## Drosophila melanogaster Nf1 – Neurofibromin 1, isoform B

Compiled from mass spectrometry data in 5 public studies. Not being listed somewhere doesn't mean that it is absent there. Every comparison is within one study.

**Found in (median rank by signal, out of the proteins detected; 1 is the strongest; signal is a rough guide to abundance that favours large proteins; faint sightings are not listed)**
* head [#2000 of 5800 (2 studies, 1100 to 2800)]
* prepupa [#2800 of 6900 (1 study)]

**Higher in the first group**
* salm knockdown vs wild type — indirect flight muscles of adult Drosophila melanogaster — 2.5x (n=2)

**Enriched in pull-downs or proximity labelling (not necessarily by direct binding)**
* anti-BRP immunoprecipitation vs IgG control — immunoprecipitates from synaptosome preparations of adult Drosophila melanogaster heads — 6.6x (n=4)